Title: Mus musculus Spcs3 (Signal peptidase complex subunit 3) (entries 1 to 175 of 350)

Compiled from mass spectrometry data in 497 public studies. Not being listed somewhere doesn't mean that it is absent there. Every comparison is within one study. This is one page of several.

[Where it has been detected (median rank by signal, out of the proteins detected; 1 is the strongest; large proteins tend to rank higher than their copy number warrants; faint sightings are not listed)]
- Paneth cells (Mus musculus with Salmonella enterica) [no. 190 of 4600 (1 study)]
- Paneth cells [no. 190 of 4600 (1 study)]
- mini-oocytes [no. 240 of 6000 (1 study)]
- pancreas [no. 230 of 2700 (5 studies, 130 to 1700)]
- intestinal juice [no. 89 of 360 (1 study)]
- spinal cord macrophages [no. 480 of 8400 (1 study)]
- splenic red pulp macrophages [no. 430 of 6400 (1 study)]
- prostate [no. 330 of 3100 (2 studies, 260 to 390)]
- peritoneal macrophages [no. 500 of 6800 (1 study)]
- γδT17 cells [no. 560 of 6100 (1 study)]
- cultured microglia [no. 670 of 7000 (1 study)]
- intestinal crypt (Paneth cell-enriched) [no. 250 of 1000 (1 study)]
- J774A.1 cells [no. 660 of 5900 (1 study)]
- hematopoietic progenitor cells [no. 710 of 6600 (1 study)]
- pancreatic islets [no. 670 of 5500 (7 studies, 350 to 1700)]
- bone marrow [no. 720 of 6200 (3 studies, 500 to 1100)]
- small intestine [no. 740 of 6000 (2 studies, 650 to 840)]
- liver-recruited macrophages [no. 660 of 4600 (1 study)]
- stomach [no. 860 of 7700 (3 studies, 500 to 1000)]
- natural killer cells [no. 660 of 4600 (2 studies, 390 to 940)]
- leukemia stem cells [no. 780 of 6100 (2 studies, 720 to 840)]
- full-grown oocytes [no. 660 of 4200 (1 study)]
- tenocytes [no. 810 of 6200 (1 study)]
- intestinal epithelial cells [no. 890 of 7300 (1 study)]
- MEF cells [no. 750 of 5100 (1 study)]
- activated T cells [no. 500 of 2300 (1 study)]
- large intestine [no. 910 of 7300 (1 study)]
- activated splenocytes [no. 780 of 5000 (1 study)]
- primary neurons [no. 1100 of 9200 (1 study)]
- lineage-negative bone marrow cells [no. 740 of 4000 (1 study)]
- lacrimal gland [no. 450 of 1500 (1 study)]
- T cells [no. 850 of 5100 (4 studies, 740 to 1100)]
- microglia [no. 910 of 5600 (10 studies, middle half 790 to 940)]
- superior mesenteric artery [no. 600 of 2400 (1 study)]
- macrophages [no. 910 of 5500 (2 studies, 810 to 1000)]
- BMA3.1A7 cells [no. 910 of 5500 (1 study)]
- Hepa 1-6 cells [no. 960 of 6100 (2 studies, 550 to 1400)]
- CD8+ T cells [no. 1000 of 6600 (13 studies, middle half 830 to 1400)]
- ileum [no. 980 of 6100 (1 study)]
- MIN6 cells [no. 950 of 5600 (2 studies, 850 to 1000)]
- thoracic aorta [no. 1200 of 7900 (1 study)]
- spinal cord stem cell cultures [no. 1200 of 7700 (1 study)]
- RAW264.7 cells [no. 950 of 5100 (4 studies, 920 to 1900)]
- spleen [no. 1100 of 7000 (10 studies, middle half 660 to 1300)]
- GT1-7 cells [no. 820 of 3700 (1 study)]
- C2C12 cells [no. 1100 of 6100 (2 studies, 1000 to 1100)]
- pancreatic epithelial cells [no. 1000 of 5400 (1 study)]
- gastric epithelial cells [no. 910 of 4400 (1 study)]
- bone marrow-derived dendritic cells [no. 740 of 2900 (2 studies, 660 to 820)]
- cardiac outflow tract [no. 1100 of 6200 (1 study)]
- jejunum [no. 1200 of 7600 (2 studies, 520 to 2000)]
- NSC-34 cells [no. 1100 of 6300 (1 study)]
- activated B cells [no. 1300 of 7800 (2 studies, 1100 to 1500)]
- bone marrow-derived dendritic cells (Mus musculus with Murine coronavirus) [no. 760 of 2600 (1 study)]
- type II pneumocytes [no. 610 of 1600 (1 study)]
- Hoxb8-derived neutrophils [no. 950 of 3900 (1 study)]
- paw skin [no. 1300 of 6900 (2 studies, 1000 to 1500)]
- kidney tubules [no. 1200 of 6100 (2 studies)]
- submandibular gland [no. 960 of 3900 (1 study)]
- RAW264.7 cells (Mus musculus with Streptococcus suis) [no. 820 of 2800 (1 study)]
- peritoneal mast cells [no. 1100 of 4700 (1 study)]
- kidney glomerulus [no. 1500 of 8800 (1 study)]
- CD4+ T cells [no. 1300 of 6600 (8 studies, middle half 1000 to 1600)]
- hepatoma cells [no. 1500 of 8600 (1 study)]
- IMG microglial cells [no. 1400 of 7700 (2 studies, 1100 to 1700)]
- preosteoclasts [no. 1200 of 5600 (1 study)]
- skin [no. 1200 of 5500 (2 studies, 1100 to 1400)]
- Hoxb8-derived macrophages [no. 1200 of 5100 (2 studies, 580 to 1800)]
- BV-2 cells [no. 1300 of 6100 (4 studies, 1100 to 3200)]
- alveolar macrophages [no. 1100 of 4000 (1 study)]
- tear fluid [no. 610 of 1300 (2 studies, 570 to 640)]
- thymus [no. 1500 of 7900 (2 studies, 920 to 2100)]
- nucleus pulposus [no. 1100 of 4300 (1 study)]
- Hoxb8 progenitor cells [no. 1200 of 4800 (1 study)]
- colon epithelium (Mus musculus with Citrobacter rodentium) [no. 1400 of 6300 (1 study)]
- primary hepatocytes [no. 1200 of 4900 (2 studies, 1000 to 1400)]
- bone marrow-derived macrophages (Mus musculus with Mycobacterium avium) [no. 810 of 2100 (1 study)]
- blood myeloid cells [no. 1400 of 6000 (1 study)]
- spleen B cells [no. 1400 of 5900 (2 studies, 1100 to 1600)]
- proximal colon [no. 1400 of 5900 (1 study)]
- intestinal villus [no. 580 of 1000 (1 study)]
- B cells [no. 1400 of 6000 (3 studies, 250 to 4300)]
- N9 microglia [no. 1500 of 6300 (1 study)]
- C2C12 myotubes [no. 1100 of 3700 (4 studies, 450 to 1300)]
- cecal submucosal edema [no. 840 of 2100 (1 study)]
- cortical astrocytes [no. 1500 of 6500 (1 study)]
- MutuDC cells [no. 1500 of 6400 (1 study)]
- distal colon [no. 1500 of 6000 (1 study)]
- bone marrow-derived macrophages [no. 1400 of 5100 (11 studies, middle half 940 to 2000)]
- small cell lung cancer cells [no. 1500 of 5700 (1 study)]
- bone marrow neutrophils [no. 1200 of 3400 (3 studies, 600 to 1400)]
- peritoneal exudate cells [no. 1400 of 4700 (1 study)]
- cytotoxic T cells [no. 1600 of 6600 (5 studies, 1200 to 1700)]
- liver [no. 1500 of 5100 (72 studies, middle half 1200 to 2200)]
- naive CD4+ T cells [no. 1300 of 3800 (2 studies)]
- hepatocytes [no. 1300 of 3900 (5 studies, 530 to 3700)]
- testis [no. 1700 of 6200 (6 studies, 610 to 4700)]
- T-cell blasts [no. 1400 of 4100 (1 study)]
- subcutaneous white adipose tissue [no. 1700 of 6100 (3 studies, 1700 to 2100)]
- small intestine epithelium [no. 1400 of 4200 (2 studies, 510 to 2300)]
- ovary [no. 1800 of 6900 (2 studies, 1400 to 2200)]
- mast cells [no. 1800 of 6600 (1 study)]
- embryonic fibroblasts [no. 1800 of 6400 (19 studies, middle half 1200 to 2400)]
- round spermatids [no. 1700 of 6100 (2 studies, 1600 to 1900)]
- blood basophils [no. 1400 of 3700 (1 study)]
- calvaria [no. 1500 of 4600 (1 study)]
- glomeruli [no. 2200 of 9700 (1 study)]
- lung tumor [no. 1700 of 5500 (1 study)]
- calvarial osteoblasts [no. 1600 of 4800 (1 study)]
- lung [no. 1800 of 6300 (13 studies, middle half 1200 to 2100)]
- colon [no. 1300 of 3300 (10 studies, middle half 1000 to 1400)]
- oocytes [no. 1400 of 3600 (4 studies, 610 to 2100)]
- Neuro-2a cells [no. 2000 of 7200 (2 studies, 1400 to 2500)]
- blood progenitor cells [no. 2100 of 8300 (1 study)]
- Hoxb8-FL cells [no. 1200 of 2600 (1 study)]
- astrocytes [no. 1900 of 6800 (2 studies, 970 to 2900)]
- forebrain excitatory neurons [no. 1600 of 4700 (1 study)]
- sciatic nerve [no. 2000 of 7000 (3 studies, 1900 to 2500)]
- intestinal organoids [no. 1600 of 4600 (1 study)]
- gonadal adipose tissue [no. 1900 of 6400 (1 study)]
- splenic CD4+ T cells [no. 1000 of 1700 (1 study)]
- EpH4 cells [no. 1000 of 1800 (1 study)]
- intestine [no. 1900 of 6000 (4 studies, 1200 to 2400)]
- preMegE bone marrow progenitors [no. 1600 of 4200 (1 study)]
- saliva [no. 1300 of 2700 (1 study)]
- metaphase II oocytes [no. 1000 of 1600 (1 study)]
- bone marrow monocytes [no. 1600 of 4100 (1 study)]
- naive CD8+ T cells [no. 1700 of 4700 (2 studies, 830 to 2700)]
- podocytes [no. 1900 of 5500 (2 studies, 1400 to 2300)]
- gonadal white adipocytes [no. 2200 of 7600 (1 study)]
- back skin [no. 1500 of 3600 (1 study)]
- cortical GFP-negative cells [no. 1500 of 3200 (1 study)]
- cardiomyocytes [no. 2000 of 5800 (2 studies, 1200 to 2700)]
- immortalized macrophages [no. 1800 of 4900 (1 study)]
- Ba/F3 cells [no. 1900 of 5300 (2 studies, 1700 to 2100)]
- pre-B cells [no. 1500 of 3100 (1 study)]
- forearm bone [no. 2100 of 6400 (1 study)]
- fibroblasts [no. 2100 of 6400 (2 studies, 1900 to 2300)]
- visceral adipose tissue [no. 2500 of 8700 (1 study)]
- lung neutrophils [no. 1600 of 3800 (1 study)]
- AML cells [no. 2000 of 5600 (1 study)]
- immortalized bone marrow-derived macrophages [no. 2000 of 5400 (2 studies, 1000 to 2900)]
- B16 cells [no. 2000 of 5600 (1 study)]
- pancreatic cancer cells [no. 2200 of 7100 (1 study)]
- sperm [no. 1700 of 4200 (3 studies, 1000 to 1800)]
- kidney [no. 2100 of 5900 (16 studies, middle half 1800 to 2300)]
- mesangial cells [no. 1600 of 3500 (1 study)]
- alveolar type 2 cells [no. 1700 of 3700 (1 study)]
- preCFU-E bone marrow progenitors [no. 1800 of 4400 (1 study)]
- pelvis [no. 2100 of 6100 (1 study)]
- skeletal muscle fibers [no. 1200 of 1800 (1 study)]
- sublingual gland [no. 1700 of 3900 (1 study)]
- granulosa cells [no. 1600 of 3200 (1 study)]
- synovial fluid cells [no. 1600 of 3100 (1 study)]
- Pfa1 cells [no. 1800 of 4100 (1 study)]
- neuroblastoma tumor [no. 2600 of 8200 (2 studies, 1600 to 3500)]
- NIH-3T3 cells [no. 2000 of 4900 (5 studies, 1100 to 3000)]
- cortical thymic epithelial cells [no. 1500 of 2900 (1 study)]
- lung fibroblasts [no. 2400 of 7100 (1 study)]
- fetal liver HSPCs [no. 1800 of 3800 (1 study)]
- glomerulus [no. 1800 of 4100 (2 studies, 1600 to 2100)]
- forepaw [no. 1700 of 3500 (1 study)]
- femur [no. 2300 of 6200 (1 study)]
- aortic root [no. 1400 of 2400 (1 study)]
- brain endothelial cells [no. 2000 of 4900 (4 studies, 1400 to 2100)]
- NCU10K cells [no. 1800 of 3600 (1 study)]
- B16-F10 cells [no. 2500 of 7400 (1 study)]
- osteoclasts [no. 1800 of 3400 (1 study)]
- MII oocytes [no. 2200 of 5200 (2 studies, 2000 to 2400)]
- skeletal muscle [no. 1800 of 3800 (7 studies, 1200 to 2400)]
- bone marrow pro/pre-B cells [no. 2000 of 4200 (1 study)]
- tibialis anterior muscle [no. 1700 of 3000 (1 study)]
- tendon [no. 1800 of 3600 (1 study)]
- head [no. 2300 of 5800 (1 study)]
- mixed forebrain culture [no. 1800 of 3300 (1 study)]